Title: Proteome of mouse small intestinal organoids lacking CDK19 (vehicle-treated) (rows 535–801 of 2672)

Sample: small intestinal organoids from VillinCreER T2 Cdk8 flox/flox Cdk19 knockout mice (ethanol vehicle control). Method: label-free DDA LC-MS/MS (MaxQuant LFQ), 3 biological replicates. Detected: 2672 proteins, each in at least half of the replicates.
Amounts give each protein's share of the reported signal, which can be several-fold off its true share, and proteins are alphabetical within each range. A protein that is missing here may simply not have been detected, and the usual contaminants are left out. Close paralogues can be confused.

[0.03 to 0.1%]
{"Gene name": "Acin1", "Protein": "Apoptotic chromatin condensation inducer in the nucleus"}
{"Gene name": "Arf4", "Protein": "ADP-ribosylation factor 4"}
{"Gene name": "Bcap31", "Protein": "B-cell receptor-associated protein 31"}
{"Gene name": "Defa17/Defa1", "Protein": "Alpha-defensin 17"}
{"Gene name": "Eif3c", "Protein": "Eukaryotic translation initiation factor 3 subunit C"}
{"Gene name": "Glrx3", "Protein": "Glutaredoxin-3"}
{"Gene name": "Ndufa4", "Protein": "Cytochrome c oxidase subunit NDUFA4"}
{"Gene name": "Pafah1b3", "Protein": "Platelet-activating factor acetylhydrolase IB subunit alpha1"}
{"Gene name": "Ppp1ca", "Protein": "Serine/threonine-protein phosphatase PP1-alpha catalytic subunit"}
{"Gene name": "Rad23b", "Protein": "UV excision repair protein RAD23 homolog B"}
{"Gene name": "Sars1", "Protein": "Serine--tRNA ligase, cytoplasmic"}
{"Gene name": "Sfn", "Protein": "14-3-3 protein sigma"}

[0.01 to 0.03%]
{"Gene": "Aacs", "Description": "Acetoacetyl-CoA synthetase"}
{"Gene": "Acadl", "Description": "Long-chain specific acyl-CoA dehydrogenase, mitochondrial"}
{"Gene": "Acadm", "Description": "Medium-chain specific acyl-CoA dehydrogenase, mitochondrial"}
{"Gene": "Acadvl", "Description": "Very long-chain specific acyl-CoA dehydrogenase, mitochondrial"}
{"Gene": "Acox1", "Description": "Peroxisomal acyl-coenzyme A oxidase 1"}
{"Gene": "Actr2", "Description": "Actin-related protein 2"}
{"Gene": "Adh5", "Description": "Alcohol dehydrogenase class-3"}
{"Gene": "Adk", "Description": "Adenosine kinase"}
{"Gene": "Aimp1", "Description": "Aminoacyl tRNA synthase complex-interacting multifunctional protein 1"}
{"Gene": "Akr7a2", "Description": "Aflatoxin B1 aldehyde reductase member 2"}
{"Gene": "Anp32b", "Description": "Acidic leucine-rich nuclear phosphoprotein 32 family member B"}
{"Gene": "Anp32e", "Description": "Acidic leucine-rich nuclear phosphoprotein 32 family member E"}
{"Gene": "Apex1", "Description": "DNA repair nuclease/redox regulator APEX1"}
{"Gene": "Arcn1", "Description": "Coatomer subunit delta"}
{"Gene": "Arpc5", "Description": "Actin-related protein 2/3 complex subunit 5"}
{"Gene": "Atox1", "Description": "Copper transport protein ATOX1"}
{"Gene": "Atp5me", "Description": "ATP synthase F(0) complex subunit e, mitochondrial"}
{"Gene": "Bclaf1", "Description": "Bcl-2-associated transcription factor 1"}
{"Gene": "Bdh1", "Description": "D-beta-hydroxybutyrate dehydrogenase, mitochondrial"}
{"Gene": "Cad", "Description": "Multifunctional protein CAD"}
{"Gene": "Calu", "Description": "Calumenin"}
{"Gene": "Camk2d", "Description": "Calcium/calmodulin-dependent protein kinase type II subunit delta"}
{"Gene": "Cand1", "Description": "Cullin-associated NEDD8-dissociated protein 1"}
{"Gene": "Capn1", "Description": "Calpain-1 catalytic subunit"}
{"Gene": "Capza1", "Description": "F-actin-capping protein subunit alpha-1"}
{"Gene": "Cbx1", "Description": "Chromobox protein homolog 1"}
{"Gene": "Cbx5", "Description": "Chromobox protein homolog 5"}
{"Gene": "Cdc42", "Description": "Cell division control protein 42 homolog"}
{"Gene": "Ces1f", "Description": "Carboxylesterase 1F"}
{"Gene": "Cgn", "Description": "Cingulin"}
{"Gene": "Chchd3", "Description": "MICOS complex subunit Mic19"}
{"Gene": "Chd4", "Description": "Chromodomain-helicase-DNA-binding protein 4"}
{"Gene": "Ckb", "Description": "Creatine kinase B-type"}
{"Gene": "Clca3a1", "Description": "Calcium-activated chloride channel regulator 3A-1"}
{"Gene": "Clta", "Description": "Clathrin light chain A"}
{"Gene": "Cluh", "Description": "Clustered mitochondria protein homolog"}
{"Gene": "Copb2", "Description": "Coatomer subunit beta'"}
{"Gene": "Cotl1", "Description": "Coactosin-like protein"}
{"Gene": "Cox6a1", "Description": "Cytochrome c oxidase subunit 6A1, mitochondrial"}
{"Gene": "Cox7a2", "Description": "Cytochrome c oxidase subunit 7A2, mitochondrial"}
{"Gene": "Cpne3", "Description": "Copine-3"}
{"Gene": "Cryl1", "Description": "Lambda-crystallin homolog"}
{"Gene": "Ctsz", "Description": "Cathepsin Z"}
{"Gene": "Cttn", "Description": "Src substrate cortactin"}
{"Gene": "Cycs", "Description": "Cytochrome c, somatic"}
{"Gene": "Dars1", "Description": "Aspartate--tRNA ligase, cytoplasmic"}
{"Gene": "Dbnl", "Description": "Drebrin-like protein"}
{"Gene": "Dctn1", "Description": "Dynactin subunit 1"}
{"Gene": "Dctn2", "Description": "Dynactin subunit 2"}
{"Gene": "Ddah1", "Description": "N(G),N(G)-dimethylarginine dimethylaminohydrolase 1"}
{"Gene": "Dek", "Description": "Protein DEK"}
{"Gene": "Dkc1", "Description": "H/ACA ribonucleoprotein complex subunit DKC1"}
{"Gene": "Dnaja1", "Description": "DnaJ homolog subfamily A member 1"}
{"Gene": "Dnaja2", "Description": "DnaJ homolog subfamily A member 2"}
{"Gene": "Dpp3", "Description": "Dipeptidyl peptidase 3"}
{"Gene": "Dpy30", "Description": "Protein dpy-30 homolog"}
{"Gene": "Ech1", "Description": "Delta(3,5)-Delta(2,4)-dienoyl-CoA isomerase, mitochondrial"}
{"Gene": "Eci1", "Description": "Enoyl-CoA delta isomerase 1, mitochondrial"}
{"Gene": "Eftud2", "Description": "116 kDa U5 small nuclear ribonucleoprotein component"}
{"Gene": "Eif1", "Description": "Eukaryotic translation initiation factor 1"}
{"Gene": "Eif2s2", "Description": "Eukaryotic translation initiation factor 2 subunit 2"}
{"Gene": "Eif2s3x", "Description": "Eukaryotic translation initiation factor 2 subunit 3, X-linked"}
{"Gene": "Eif3d", "Description": "Eukaryotic translation initiation factor 3 subunit D"}
{"Gene": "Eif3e", "Description": "Eukaryotic translation initiation factor 3 subunit E"}
{"Gene": "Eif3f", "Description": "Eukaryotic translation initiation factor 3 subunit F"}
{"Gene": "Eif3g", "Description": "Eukaryotic translation initiation factor 3 subunit G"}
{"Gene": "Eif3i", "Description": "Eukaryotic translation initiation factor 3 subunit I"}
{"Gene": "Eif3j1/Eif3j2", "Description": "Eukaryotic translation initiation factor 3 subunit J-A"}
{"Gene": "Eif3l", "Description": "Eukaryotic translation initiation factor 3 subunit L"}
{"Gene": "Eif6", "Description": "Eukaryotic translation initiation factor 6"}
{"Gene": "Elavl1", "Description": "ELAV-like protein 1"}
{"Gene": "Eml4", "Description": "Echinoderm microtubule-associated protein-like 4"}
{"Gene": "Epb41l3", "Description": "Band 4.1-like protein 3"}
{"Gene": "Ephx1", "Description": "Epoxide hydrolase 1"}
{"Gene": "Erap1", "Description": "Endoplasmic reticulum aminopeptidase 1"}
{"Gene": "Erlin2", "Description": "Erlin-2"}
{"Gene": "Esd", "Description": "S-formylglutathione hydrolase"}
{"Gene": "Ewsr1", "Description": "RNA-binding protein EWS"}
{"Gene": "Fam162a", "Description": "Protein FAM162A"}
{"Gene": "Fbl", "Description": "rRNA 2'-O-methyltransferase fibrillarin"}
{"Gene": "Fkbp2", "Description": "Peptidyl-prolyl cis-trans isomerase FKBP2"}
{"Gene": "Flna", "Description": "Filamin-A"}
{"Gene": "Fth1", "Description": "Ferritin heavy chain"}
{"Gene": "Fubp1", "Description": "Far upstream element-binding protein 1"}
{"Gene": "Gars1", "Description": "Glycine--tRNA ligase"}
{"Gene": "Gart", "Description": "Trifunctional purine biosynthetic protein adenosine-3"}
{"Gene": "Glg1", "Description": "Golgi apparatus protein 1"}
{"Gene": "Glo1", "Description": "Lactoylglutathione lyase"}
{"Gene": "Gls", "Description": "Glutaminase kidney isoform, mitochondrial"}
{"Gene": "Gnb2", "Description": "Guanine nucleotide-binding protein G(I)/G(S)/G(T) subunit beta-2"}
{"Gene": "Gng12", "Description": "Guanine nucleotide-binding protein G(I)/G(S)/G(O) subunit gamma-12"}
{"Gene": "Golm1", "Description": "Golgi membrane protein 1"}
{"Gene": "Grpel1", "Description": "GrpE protein homolog 1, mitochondrial"}
{"Gene": "Gsn", "Description": "Gelsolin"}
{"Gene": "Gsta4", "Description": "Glutathione S-transferase A4"}
{"Gene": "H1-0", "Description": "Histone H1.0"}
{"Gene": "Hkdc1", "Description": "Hexokinase HKDC1"}
{"Gene": "Hmga1", "Description": "High mobility group protein HMG-I/HMG-Y"}
{"Gene": "Hmgcs1", "Description": "Hydroxymethylglutaryl-CoA synthase, cytoplasmic"}
{"Gene": "Hsd17b10", "Description": "3-hydroxyacyl-CoA dehydrogenase type-2"}
{"Gene": "Iars1", "Description": "Isoleucine--tRNA ligase, cytoplasmic"}
{"Gene": "Ifi30", "Description": "Gamma-interferon-inducible lysosomal thiol reductase"}
{"Gene": "Ipo7", "Description": "Importin-7"}
{"Gene": "Isyna1", "Description": "Inositol-3-phosphate synthase 1"}
{"Gene": "Itga2", "Description": "Integrin alpha-2"}
{"Gene": "Itga6", "Description": "Integrin alpha-6"}
{"Gene": "Itgb4", "Description": "Integrin beta-4"}
{"Gene": "Jpt1", "Description": "Jupiter microtubule associated homolog 1"}
{"Gene": "Kars1", "Description": "Lysine--tRNA ligase"}
{"Gene": "Khdrbs1", "Description": "KH domain-containing, RNA-binding, signal transduction-associated protein 1"}
{"Gene": "Kif5b", "Description": "Kinesin-1 heavy chain"}
{"Gene": "Lars1", "Description": "Leucine--tRNA ligase, cytoplasmic"}
{"Gene": "Lman1", "Description": "Protein ERGIC-53"}
{"Gene": "Lmnb2", "Description": "Lamin-B2"}
{"Gene": "Lonp1", "Description": "Lon protease homolog, mitochondrial"}
{"Gene": "Lss", "Description": "Lanosterol synthase"}
{"Gene": "Luc7l2", "Description": "Putative RNA-binding protein Luc7-like 2"}
{"Gene": "Lypla1", "Description": "Acyl-protein thioesterase 1"}
{"Gene": "Macroh2a1", "Description": "Core histone macro-H2A.1"}
{"Gene": "Manf", "Description": "Mesencephalic astrocyte-derived neurotrophic factor"}
{"Gene": "Mapk1", "Description": "Mitogen-activated protein kinase 1"}
{"Gene": "Mars1", "Description": "Methionine--tRNA ligase, cytoplasmic"}
{"Gene": "Mcm2", "Description": "DNA replication licensing factor MCM2"}
{"Gene": "Mcm4", "Description": "DNA replication licensing factor MCM4"}
{"Gene": "Mcm5", "Description": "DNA replication licensing factor MCM5"}
{"Gene": "Mcm6", "Description": "DNA replication licensing factor MCM6"}
{"Gene": "Mcm7", "Description": "DNA replication licensing factor MCM7"}
{"Gene": "Me2", "Description": "NAD-dependent malic enzyme, mitochondrial"}
{"Gene": "Mlec", "Description": "Malectin"}
{"Gene": "Mrpl12", "Description": "Large ribosomal subunit protein bL12m"}
{"Gene": "Msmo1", "Description": "Methylsterol monooxygenase 1"}
{"Gene": "Mt2", "Description": "Metallothionein-2"}
{"Gene": "Mtarc2", "Description": "Mitochondrial amidoxime reducing component 2"}
{"Gene": "Mtdh", "Description": "Protein LYRIC"}
{"Gene": "Mthfd1l", "Description": "Monofunctional C1-tetrahydrofolate synthase, mitochondrial"}
{"Gene": "Myo7b", "Description": "Unconventional myosin-VIIb"}
{"Gene": "Nampt", "Description": "Nicotinamide phosphoribosyltransferase"}
{"Gene": "Nans", "Description": "N-acetylneuraminate-9-phosphate synthase"}
{"Gene": "Nap1l4", "Description": "Nucleosome assembly protein 1-like 4"}
{"Gene": "Napa", "Description": "Alpha-soluble NSF attachment protein"}
{"Gene": "Ndufa8", "Description": "NADH dehydrogenase [ubiquinone] 1 alpha subcomplex subunit 8"}
{"Gene": "Ndufab1", "Description": "Acyl carrier protein, mitochondrial"}
{"Gene": "Ndufs6", "Description": "NADH dehydrogenase [ubiquinone] iron-sulfur protein 6, mitochondrial"}
{"Gene": "Ndufv2", "Description": "NADH dehydrogenase [ubiquinone] flavoprotein 2, mitochondrial"}
{"Gene": "Npc2", "Description": "NPC intracellular cholesterol transporter 2"}
{"Gene": "Npm3", "Description": "Nucleoplasmin-3"}
{"Gene": "Nsfl1c", "Description": "NSFL1 cofactor p47"}
{"Gene": "Nsun2", "Description": "RNA cytosine C(5)-methyltransferase NSUN2"}
{"Gene": "Nt5c", "Description": "5'(3')-deoxyribonucleotidase, cytosolic type"}
{"Gene": "Ola1", "Description": "Obg-like ATPase 1"}
{"Gene": "Otub1", "Description": "Ubiquitin thioesterase OTUB1"}
{"Gene": "Pak2", "Description": "Serine/threonine-protein kinase PAK 2"}
{"Gene": "Pcbd1", "Description": "Pterin-4-alpha-carbinolamine dehydratase"}
{"Gene": "Pck2", "Description": "Phosphoenolpyruvate carboxykinase [GTP], mitochondrial"}
{"Gene": "Pdhb", "Description": "Pyruvate dehydrogenase E1 component subunit beta, mitochondrial"}
{"Gene": "Pdlim5", "Description": "PDZ and LIM domain protein 5"}
{"Gene": "Pdxdc1", "Description": "Pyridoxal-dependent decarboxylase domain-containing protein 1"}
{"Gene": "Pfkl", "Description": "ATP-dependent 6-phosphofructokinase, liver type"}
{"Gene": "Pls3", "Description": "Plastin-3"}
{"Gene": "Pmm2", "Description": "Phosphomannomutase 2"}
{"Gene": "Pnp", "Description": "Purine nucleoside phosphorylase"}
{"Gene": "Ppid", "Description": "Peptidyl-prolyl cis-trans isomerase D"}
{"Gene": "Ppp2ca/Ppp2cb", "Description": "Serine/threonine-protein phosphatase 2A catalytic subunit alpha isoform"}
{"Gene": "Prep", "Description": "Prolyl endopeptidase"}
{"Gene": "Prpf8", "Description": "Pre-mRNA-processing-splicing factor 8"}
{"Gene": "Psma1", "Description": "Proteasome subunit alpha type-1"}
{"Gene": "Psmb1", "Description": "Proteasome subunit beta type-1"}
{"Gene": "Psmb4", "Description": "Proteasome subunit beta type-4"}
{"Gene": "Psmc1", "Description": "26S proteasome regulatory subunit 4"}
{"Gene": "Psmc2", "Description": "26S proteasome regulatory subunit 7"}
{"Gene": "Psmc3", "Description": "26S proteasome regulatory subunit 6A"}
{"Gene": "Psmc4", "Description": "26S proteasome regulatory subunit 6B"}
{"Gene": "Psmd11", "Description": "26S proteasome non-ATPase regulatory subunit 11"}
{"Gene": "Psmd13", "Description": "26S proteasome non-ATPase regulatory subunit 13"}
{"Gene": "Psme2", "Description": "Proteasome activator complex subunit 2"}
{"Gene": "Ptgr1", "Description": "Prostaglandin reductase 1"}
{"Gene": "Q91V76", "Description": "Ester hydrolase C11orf54 homolog"}
{"Gene": "Qars1", "Description": "Glutamine--tRNA ligase"}
{"Gene": "Qdpr", "Description": "Dihydropteridine reductase"}
{"Gene": "Rab14", "Description": "Ras-related protein Rab-14"}
{"Gene": "Rab1b", "Description": "Ras-related protein Rab-1B"}
{"Gene": "Rab7a", "Description": "Ras-related protein Rab-7a"}
{"Gene": "Rangap1", "Description": "Ran GTPase-activating protein 1"}
{"Gene": "Rbm14", "Description": "RNA-binding protein 14"}
{"Gene": "Rbm3", "Description": "RNA-binding protein 3"}
{"Gene": "Rbm8a", "Description": "RNA-binding protein 8A"}
{"Gene": "Rcc1", "Description": "Regulator of chromosome condensation"}
{"Gene": "Rdh11", "Description": "Retinol dehydrogenase 11"}
{"Gene": "Rhoa", "Description": "Transforming protein RhoA"}
{"Gene": "Rnpep", "Description": "Aminopeptidase B"}
{"Gene": "Rpl11", "Description": "Large ribosomal subunit protein uL5"}
{"Gene": "Rpl18a", "Description": "Large ribosomal subunit protein eL20"}
{"Gene": "Rpl24", "Description": "Large ribosomal subunit protein eL24"}
{"Gene": "Rpl27", "Description": "Large ribosomal subunit protein eL27"}
{"Gene": "Rpl28", "Description": "Large ribosomal subunit protein eL28"}
{"Gene": "Rpl32", "Description": "Large ribosomal subunit protein eL32"}
{"Gene": "Rpl34", "Description": "Large ribosomal subunit protein eL34"}
{"Gene": "Rps23", "Description": "Small ribosomal subunit protein uS12"}
{"Gene": "Rps29", "Description": "Small ribosomal subunit protein uS14"}
{"Gene": "Rps6ka1", "Description": "Ribosomal protein S6 kinase alpha-1"}
{"Gene": "Rtcb", "Description": "RNA-splicing ligase RtcB homolog"}
{"Gene": "Rtn4", "Description": "Reticulon-4"}
{"Gene": "S100a10", "Description": "Protein S100-A10"}
{"Gene": "Safb", "Description": "Scaffold attachment factor B1"}
{"Gene": "Sarnp", "Description": "SAP domain-containing ribonucleoprotein"}
{"Gene": "Scd2", "Description": "Stearoyl-CoA desaturase 2"}
{"Gene": "Sec31a", "Description": "Protein transport protein Sec31A"}
{"Gene": "Selenbp1/Selenbp2", "Description": "Methanethiol oxidase"}
{"Gene": "Sf1", "Description": "Splicing factor 1"}
{"Gene": "Sf3b1", "Description": "Splicing factor 3B subunit 1"}
{"Gene": "Sf3b3", "Description": "Splicing factor 3B subunit 3"}
{"Gene": "Sfxn1", "Description": "Sideroflexin-1"}
{"Gene": "Shmt1", "Description": "Serine hydroxymethyltransferase, cytosolic"}
{"Gene": "Shtn1", "Description": "Shootin-1"}
{"Gene": "Skp1", "Description": "S-phase kinase-associated protein 1"}
{"Gene": "Slc5a1", "Description": "Sodium/glucose cotransporter 1"}
{"Gene": "Snrnp70", "Description": "U1 small nuclear ribonucleoprotein 70 kDa"}
{"Gene": "Snrpa1", "Description": "U2 small nuclear ribonucleoprotein A'"}
{"Gene": "Snrpd2", "Description": "Small nuclear ribonucleoprotein Sm D2"}
{"Gene": "Snrpd3", "Description": "Small nuclear ribonucleoprotein Sm D3"}
{"Gene": "Snx1", "Description": "Sorting nexin-1"}
{"Gene": "Sod2", "Description": "Superoxide dismutase [Mn], mitochondrial"}
{"Gene": "Spr", "Description": "Sepiapterin reductase"}
{"Gene": "Sqor", "Description": "Sulfide:quinone oxidoreductase, mitochondrial"}
{"Gene": "Srrt", "Description": "Serrate RNA effector molecule homolog"}
{"Gene": "Srsf3", "Description": "Serine/arginine-rich splicing factor 3"}
{"Gene": "Stmn1", "Description": "Stathmin"}
{"Gene": "Strap", "Description": "Serine-threonine kinase receptor-associated protein"}
{"Gene": "Sucla2", "Description": "Succinate--CoA ligase [ADP-forming] subunit beta, mitochondrial"}
{"Gene": "Sult1b1", "Description": "Sulfotransferase 1B1"}
{"Gene": "Sumo2", "Description": "Small ubiquitin-related modifier 2"}
{"Gene": "Tfrc", "Description": "Transferrin receptor protein 1"}
{"Gene": "Timm13", "Description": "Mitochondrial import inner membrane translocase subunit Tim13"}
{"Gene": "Tln1", "Description": "Talin-1"}
{"Gene": "Tm9sf3", "Description": "Transmembrane 9 superfamily member 3"}
{"Gene": "Tmsb10/Tmsb4x", "Description": "Thymosin beta-10"}
{"Gene": "Top1", "Description": "DNA topoisomerase 1"}
{"Gene": "Tpm4", "Description": "Tropomyosin alpha-4 chain"}
{"Gene": "Twf1", "Description": "Twinfilin-1"}
{"Gene": "U2af1", "Description": "Splicing factor U2AF 35 kDa subunit"}
{"Gene": "Ubap2l", "Description": "Ubiquitin-associated protein 2-like"}
{"Gene": "Ube2l3", "Description": "Ubiquitin-conjugating enzyme E2 L3"}
{"Gene": "Uggt1", "Description": "UDP-glucose:glycoprotein glucosyltransferase 1"}
{"Gene": "Uqcrq", "Description": "Cytochrome b-c1 complex subunit 8"}
{"Gene": "Uso1", "Description": "General vesicular transport factor p115"}
{"Gene": "Usp14", "Description": "Ubiquitin carboxyl-terminal hydrolase 14"}
{"Gene": "Usp5", "Description": "Ubiquitin carboxyl-terminal hydrolase 5"}
{"Gene": "Vasp", "Description": "Vasodilator-stimulated phosphoprotein"}
{"Gene": "Vat1", "Description": "Synaptic vesicle membrane protein VAT-1 homolog"}
{"Gene": "Vps35", "Description": "Vacuolar protein sorting-associated protein 35"}
{"Gene": "Wars1", "Description": "Tryptophan--tRNA ligase, cytoplasmic"}
{"Gene": "Xpnpep1", "Description": "Xaa-Pro aminopeptidase 1"}
{"Gene": "Ybx3", "Description": "Y-box-binding protein 3"}
{"Gene": "Ywhag", "Description": "14-3-3 protein gamma"}
{"Gene": "Zg16", "Description": "Zymogen granule membrane protein 16"}